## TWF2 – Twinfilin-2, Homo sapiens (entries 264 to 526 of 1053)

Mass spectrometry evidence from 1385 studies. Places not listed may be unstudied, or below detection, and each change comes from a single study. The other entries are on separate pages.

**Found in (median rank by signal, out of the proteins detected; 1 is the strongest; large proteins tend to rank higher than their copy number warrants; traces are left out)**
- femoral artery  #860 of 3600 (1 study)
- HFF cells infected with parasites (Toxoplasma gondii with Homo sapiens)  #900 of 4000 (1 study)
- TEX cells  #1200 of 6800 (1 study)
- C3A cells  #840 of 3400 (1 study)
- LS180 cells  #1500 of 11000 (1 study)
- AsPC-1 cells  #900 of 4000 (3 studies, 630 to 1100)
- RPMI-8226 cells  #1000 of 4900 (3 studies, 760 to 1400)
- H1299 cells  #1200 of 7300 (3 studies, 690 to 1500)
- MV4-11 cells  #1100 of 6300 (6 studies, 670 to 1800)
- synovial membrane  #1200 of 7000 (1 study)
- osteoblasts  #1200 of 7100 (1 study)
- naive pluripotent stem cells  #950 of 4300 (1 study)
- articular chondrocytes  #910 of 4000 (2 studies, 510 to 1300)
- H1792 cells  #780 of 2900 (1 study)
- A549 cells (Homo sapiens with Severe acute respiratory syndrome coronavirus 2)  #920 of 4100 (4 studies, 720 to 2200)
- bone marrow leukemic blasts  #680 of 2200 (1 study)
- KG-1a cells  #1100 of 6000 (1 study)
- hTERT-BJ-5ta fibroblasts  #700 of 2300 (1 study)
- MNT-1 cells  #1100 of 5800 (2 studies, 460 to 1800)
- keratinocytes  #930 of 4100 (6 studies, 590 to 2400)
- skin mast cells  #790 of 2900 (1 study)
- RPTEC/TERT1 cells  #760 of 2700 (1 study)
- HEK293T cells (Homo sapiens with Severe acute respiratory syndrome coronavirus 2)  #1100 of 5200 (1 study)
- umbilical vein endothelial cells  #950 of 4100 (6 studies, 810 to 1600)
- tonsil  #890 of 3600 (2 studies, 700 to 1100)
- bone marrow  #920 of 3800 (2 studies, 640 to 1200)
- NT2-D1 cells  #1000 of 4800 (1 study)
- bronchoalveolar lavage fluid  #640 of 1800 (5 studies, 520 to 1000)
- pericytes (Homo sapiens with Human immunodeficiency virus 1 with Severe acute respiratory syndrome coronavirus 2)  #1200 of 6500 (1 study)
- U1 cells (Homo sapiens with Human immunodeficiency virus 1)  #1200 of 6400 (1 study)
- GAMG cells  #1200 of 7000 (2 studies, 620 to 1900)
- colorectal cancer organoids  #1200 of 6200 (3 studies, 1100 to 1600)
- SCC13 cells  #990 of 4400 (1 study)
- Caki-2 cells  #860 of 3300 (1 study)
- middle temporal gyrus  #860 of 3200 (1 study)
- 2102Ep cells  #850 of 3200 (1 study)
- DKFZ-BT66 cells  #1100 of 5700 (1 study)
- Ewing sarcoma xenograft tumors (Homo sapiens with Mus musculus)  #1100 of 5600 (1 study)
- dorsolateral prefrontal cortex  #800 of 2800 (1 study)
- Panc-1 cells  #1200 of 5900 (7 studies, 830 to 2000)
- A549-ACE2 cells (Homo sapiens with Severe acute respiratory syndrome coronavirus 2)  #1100 of 5700 (3 studies, 1100 to 1400)
- colon mucosa  #930 of 3700 (4 studies, 830 to 980)
- bone marrow mesenchymal stromal cells  #1100 of 4800 (2 studies, 1000 to 1100)
- KARPAS-45 cells  #880 of 3400 (1 study)
- choroid plexus organoids  #1200 of 6300 (1 study)
- ARPE-19 cells  #1200 of 6600 (2 studies, 1000 to 1500)
- ACHN cells  #890 of 3400 (1 study)
- right ventricle myocardium  #780 of 2600 (1 study)
- adipose tissue mast cells  #830 of 3000 (1 study)
- NCI-H2030 cells  #1200 of 5600 (2 studies, 1000 to 1300)
- A549 cells (Homo sapiens with Influenza A virus)  #1300 of 7100 (4 studies, 940 to 3700)
- skeletal muscle fibers  #700 of 2100 (6 studies, 430 to 910)
- bone marrow stromal stem cells  #930 of 3700 (1 study)
- IMR-90 cells  #1300 of 7500 (1 study)
- SK-N-SH cells (Homo sapiens with Japanese encephalitis virus)  #870 of 3200 (1 study)
- OE33 cells  #1000 of 4600 (2 studies, 860 to 1200)
- synovial fibroblasts  #1200 of 6000 (1 study)
- hESC-derived organoids  #1300 of 7200 (1 study)
- trophectoderm stem cells  #850 of 3000 (1 study)
- stem cell-derived cerebral organoids  #1200 of 5600 (1 study)
- DU145 cells  #1200 of 6200 (2 studies, 970 to 1500)
- MKL-1 cells (Homo sapiens with Merkel cell polyomavirus)  #970 of 3900 (1 study)
- A549 cells (Homo sapiens with Influenza B virus)  #1100 of 5300 (1 study)
- NT2 cells  #1200 of 6100 (2 studies, 1100 to 1300)
- podocytes  #800 of 2700 (2 studies, 710 to 900)
- LPS141 cells  #1300 of 6600 (1 study)
- AC16 cells (Homo sapiens with Severe acute respiratory syndrome coronavirus 2)  #1000 of 4400 (1 study)
- blastocyst  #1200 of 5800 (1 study)
- sensorimotor cortex  #890 of 3200 (1 study)
- OVCAR-3 cells  #1500 of 8700 (2 studies, 960 to 2000)
- NLF cells  #940 of 3600 (1 study)
- patient-derived glioblastoma cells  #1000 of 4100 (1 study)
- OPM-2 cells  #1400 of 8100 (1 study)
- DAOY cells  #1200 of 5900 (2 studies, 1200 to 1300)
- pleura  #1200 of 5500 (1 study)
- cardiac endothelial cells  #1500 of 8400 (1 study)
- OV81.2 cells  #1300 of 7200 (1 study)
- cervical squamous cell carcinoma cells  #1300 of 6300 (1 study)
- 3D bone model  #920 of 3300 (1 study)
- VL-17A cells  #1200 of 6100 (1 study)
- HFFF-TERT fibroblasts (Homo sapiens with Vaccinia virus)  #1300 of 6900 (2 studies, 850 to 1800)
- intervertebral disc  #590 of 1400 (1 study)
- colorectal tumor  #1000 of 4000 (5 studies, 750 to 2200)
- HepG2 cells  #1200 of 5800 (21 studies, middle half 840 to 1700)
- A549 cells  #1300 of 6300 (28 studies, middle half 1000 to 1600)
- HFFF-TERT fibroblasts  #1300 of 6900 (2 studies, 770 to 1900)
- pericytes (Homo sapiens with Severe acute respiratory syndrome coronavirus 2)  #1300 of 6500 (1 study)
- skeletal muscle  #740 of 2100 (16 studies, middle half 660 to 1000)
- AC16 cells  #1300 of 6500 (2 studies, 680 to 1900)
- jejunal enteroids  #1300 of 6700 (1 study)
- blood serum  #590 of 1300 (1 study)
- ECRF24 cells  #930 of 3300 (1 study)
- LN-229 cells  #720 of 2000 (2 studies, 630 to 810)
- DKFZ-BT40 cells  #1200 of 5600 (1 study)
- HT-29 cells  #1400 of 7100 (6 studies, 1100 to 2100)
- breast tumor  #930 of 3200 (5 studies, 650 to 1800)
- BT12 cells  #790 of 2400 (1 study)
- lung adenocarcinoma cells  #1400 of 7100 (2 studies, 960 to 1800)
- WPMY-1 cells  #910 of 3100 (1 study)
- glioblastoma tumor  #920 of 3100 (1 study)
- prostate cancer organoids  #1400 of 7100 (1 study)
- coronary artery smooth muscle cells  #990 of 3600 (2 studies, 960 to 1000)
- BT-474 cells  #1300 of 5800 (4 studies, 1100 to 3400)
- hepatic stellate cells  #1300 of 6400 (1 study)
- A549-ACE2 cells (Homo sapiens with Severe acute respiratory syndrome-related coronavirus)  #1200 of 5700 (1 study)
- UPMM3 cells  #940 of 3200 (1 study)
- HaCaT cells  #1300 of 5800 (5 studies, 1200 to 2900)
- SK-N-SH cells (Homo sapiens with West Nile virus)  #930 of 3200 (1 study)
- head and neck squamous cell carcinoma tumor  #1600 of 9200 (1 study)
- HPAF-II cells  #1000 of 3800 (2 studies)
- AMO-1 cells  #1000 of 3900 (2 studies, 980 to 1100)
- JHOC-5 cells  #1400 of 6900 (2 studies, 1300 to 1500)
- aortic endothelial cells  #1300 of 6100 (2 studies, 1100 to 1600)
- EA.hy926 cells  #1500 of 7900 (2 studies)
- H4 cells  #1200 of 5100 (1 study)
- iPSC-derived cardiomyocytes  #1300 of 6000 (7 studies, 840 to 3800)
- SKOV3-IP1 cells  #1300 of 6300 (1 study)
- SK-MEL-2 cells  #1400 of 6600 (1 study)
- QH cells  #1000 of 3500 (1 study)
- A549-ACE2 cells  #1300 of 5700 (3 studies, 1100 to 1500)
- DLD-1 cells  #1100 of 4200 (8 studies, middle half 840 to 1200)
- limbal epithelial stem cells  #1100 of 4100 (1 study)
- mural thrombus  #710 of 1700 (1 study)
- LS1034 cells  #1500 of 7900 (1 study)
- MDA-MB-231 cells  #1200 of 4700 (35 studies, middle half 890 to 1800)
- breast  #1100 of 4200 (4 studies, 910 to 1700)
- lung endothelial cells  #1600 of 8500 (1 study)
- tumor pericytes  #1300 of 5600 (1 study)
- dermal microvascular endothelial cells  #1400 of 6700 (2 studies, 1400 to 1500)
- SK-N-SH cells  #990 of 3300 (1 study)
- brain endothelial cells  #1600 of 8500 (1 study)
- parietal cortex  #1100 of 3700 (1 study)
- left ventricle  #1200 of 5000 (5 studies, 660 to 1900)
- NP/inner annulus fibrosus  #550 of 990 (1 study)
- cortical organoids  #1200 of 4900 (4 studies, 800 to 3100)
- hepatocyte spheroids  #980 of 3200 (3 studies, 580 to 1600)
- WI-38 cells  #880 of 2500 (1 study)
- KM12SM cells  #1400 of 6700 (1 study)
- T24 cells  #1200 of 4400 (4 studies, 350 to 1600)
- embryonic stem cells  #1500 of 7200 (5 studies, 1300 to 3800)
- epidermis of skin equivalent  #1100 of 3700 (1 study)
- lung alveoli  #720 of 1700 (1 study)
- Hs 766T cells  #920 of 2700 (1 study)
- paraganglioma  #1000 of 3500 (1 study)
- NCI-H292 cells  #1400 of 6000 (1 study)
- cancer cell lines  #1500 of 6900 (2 studies, 1200 to 1800)
- upper respiratory tract swabs (Homo sapiens with Severe acute respiratory syndrome coronavirus 2)  #620 of 1200 (1 study)
- LM2 cells  #1500 of 7400 (1 study)
- MEG-01 cells  #1500 of 7300 (2 studies, 1300 to 1700)
- H4 neuroglioma cells  #1100 of 3500 (1 study)
- carotid atherosclerotic plaque  #990 of 3000 (2 studies, 280 to 1700)
- LN-18 cells  #850 of 2300 (1 study)
- BT-20 cells  #1400 of 6000 (2 studies, 1100 to 1700)
- induced neurons  #1400 of 5900 (5 studies, 680 to 1800)
- RD cells  #1600 of 7700 (2 studies, 910 to 2300)
- gastric tumor tissue immune cells  #730 of 1600 (1 study)
- LS174T cells  #1200 of 4700 (2 studies, 1200 to 1300)
- SNU-C5 cells (Homo sapiens with Escherichia coli)  #1700 of 9100 (1 study)
- SNU-475 cells  #580 of 1000 (1 study)
- iPSC-derived cardiomyocyte differentiation culture  #1200 of 4400 (1 study)
- OKF6/TERT1 cells  #1200 of 4100 (1 study)
- urothelial tumor cells  #1100 of 3700 (1 study)
- dermis  #920 of 2500 (2 studies, 320 to 1500)
- liver endothelial cells  #1700 of 8400 (1 study)
- midbrain organoids  #1200 of 4400 (2 studies, 990 to 1400)
- SW620 cells  #1300 of 5000 (6 studies, 720 to 2100)
- induced pluripotent stem cells  #1500 of 7000 (20 studies, middle half 1200 to 1700)
- gingival crevicular fluid (Homo sapiens with microbial community)  #910 of 2500 (1 study)
- colon submucosa/wall  #1000 of 3000 (1 study)
- lung  #1000 of 3200 (10 studies, middle half 990 to 1400)
- UPMD2 cells  #1000 of 3200 (1 study)
- SK-MEL-239 cells  #1300 of 4700 (1 study)
- AGS cells  #1300 of 5300 (3 studies, 1300 to 1400)
- pancreatic stroma  #830 of 2000 (1 study)
- menstrual blood-derived mesenchymal stem cells  #660 of 1300 (1 study)
- NCI-H1650 cells  #1100 of 3300 (1 study)
- cholangiocytes  #1600 of 7500 (1 study)
- CFPAC-1 cells  #890 of 2300 (1 study)
- SW1710 cells  #940 of 2500 (1 study)
- pelvis  #1400 of 5400 (1 study)
- HAP1 cells  #1600 of 7100 (11 studies, middle half 1500 to 2600)
- cerebellar cortex  #720 of 1500 (1 study)
- endothelial colony forming cells  #1700 of 8300 (1 study)
- occipital cortex  #1200 of 3800 (1 study)
- SaOS-2 cells  #1600 of 7000 (1 study)
- blood outgrowth endothelial cells  #1700 of 8300 (1 study)
- HMy2.C1R cells  #1700 of 7700 (1 study)
- temporal lobe  #1200 of 3800 (1 study)
- SCC61 cells  #1100 of 3300 (1 study)
- Ramos cells  #1300 of 4500 (5 studies, 680 to 2500)
- RT-112 cells  #960 of 2600 (1 study)
- LGG275 astrocytoma cells  #1400 of 5300 (1 study)
- fibroblasts  #1400 of 5700 (6 studies, 750 to 3400)
- CuFi-5 cells  #1100 of 3700 (1 study)
- iPSC-derived astrocytes  #1600 of 6800 (4 studies, 860 to 4300)
- OECM-1 cells  #1600 of 6700 (1 study)
- LP-1 cells  #1700 of 8100 (1 study)
- wound fluid  #520 of 750 (1 study)
- A-498 cells  #1400 of 5300 (2 studies, 1200 to 1600)
- MelJuSo cells  #1400 of 5000 (2 studies, 530 to 2200)
- colon  #1300 of 4300 (6 studies, 770 to 1800)
- soleus muscle  #1300 of 4700 (2 studies, 990 to 1600)
- kidney endothelial cells  #1800 of 8500 (1 study)
- carotid artery  #890 of 2200 (1 study)
- HEK293T cells  #1400 of 5300 (45 studies, middle half 1200 to 1800)
- astrocytes  #1200 of 4000 (3 studies, 830 to 2300)
- H226 cells  #1100 of 3100 (1 study)
- ChiPS4 cells  #1200 of 3900 (1 study)
- liver spheroids  #1500 of 5900 (1 study)
- OMM2.5 cells  #1100 of 3400 (1 study)
- H1944 cells  #1000 of 2700 (1 study)
- iPS cells  #1100 of 3400 (5 studies, 790 to 1500)
- placenta  #770 of 1600 (1 study)
- 92-1 cells  #1000 of 2900 (1 study)
- aortic smooth muscle cells  #1400 of 5300 (1 study)
- PANC-1 and stellate cell co-culture  #910 of 2200 (1 study)
- MCF7-TR cells  #700 of 1300 (1 study)
- NALM-6 cells  #1800 of 8100 (1 study)
- intrahepatic cholangiocarcinoma cell lines  #1000 of 2700 (1 study)
- lymphoblastoid cells  #1200 of 3600 (2 studies, 1100 to 1200)
- iris  #1000 of 2800 (1 study)
- hippocampus  #1300 of 4100 (4 studies, 820 to 1600)
- hematopoietic stem cells  #1200 of 3500 (1 study)
- NCI-H1975 cells  #1500 of 5500 (2 studies, 930 to 2000)
- SNU-C5 cells  #1800 of 8000 (1 study)
- brain  #1400 of 4900 (4 studies, 760 to 2000)
- A2780 cells  #1500 of 6100 (4 studies, 620 to 2200)
- pluripotent stem cell-derived neurons  #1300 of 4100 (1 study)
- neuroepithelial stem cells  #1100 of 3200 (1 study)
- adipose-derived stem cells  #1100 of 3100 (1 study)
- interventricular septum  #1500 of 5400 (1 study)
- LNCaP AI cells  #1600 of 6700 (1 study)
- cartilage chondrocytes  #1100 of 3100 (1 study)
- SUP-T1 cells  #1000 of 2700 (2 studies, 700 to 1400)
- KURAMOCHI cells  #1400 of 5100 (1 study)
- SF188 cells  #1000 of 2800 (1 study)
- vertebra  #1500 of 5700 (1 study)
- HCC827 cells  #1300 of 4500 (2 studies, 520 to 2200)
- frontal cortex  #1200 of 3700 (5 studies, 630 to 1500)
- MCF10A cells  #1500 of 5600 (9 studies, middle half 1200 to 1900)
- liver microtissues  #730 of 1300 (1 study)
- pancreatic β-like cell spheroids  #980 of 2400 (1 study)
- outer annulus fibrosus  #780 of 1500 (1 study)
- kidney organoids  #1300 of 3800 (2 studies, 1200 to 1300)
- ES-2 cells  #1400 of 4800 (1 study)
- BxPC-3 cells  #1200 of 3300 (3 studies)
- SUIT-2 cells  #1000 of 2500 (1 study)
- SU-DIPGXIII cells  #1000 of 2600 (1 study)
- osteosarcoma cells  #1700 of 7100 (1 study)
- RCC4 cells  #1600 of 6300 (1 study)
- OE19 cells  #1200 of 3200 (1 study)
- meningioma  #950 of 2100 (1 study)
- H441 cells  #1800 of 7600 (3 studies, 1400 to 1900)
- glioblastoma stem cells  #1200 of 3400 (1 study)
- organotypic epidermis  #1700 of 6700 (1 study)
- appendix  #930 of 2000 (1 study)
- SW1463 cells  #1900 of 8600 (1 study)
- induced hepatocytes  #1600 of 5900 (1 study)
- mitral valve  #1100 of 3000 (1 study)
- white blood cells  #960 of 2100 (2 studies, 190 to 1700)
- IGROV1 cells  #1500 of 5200 (1 study)
- Ishikawa cells  #1500 of 5400 (2 studies, 1300 to 1700)
- HFE cells  #860 of 1700 (1 study)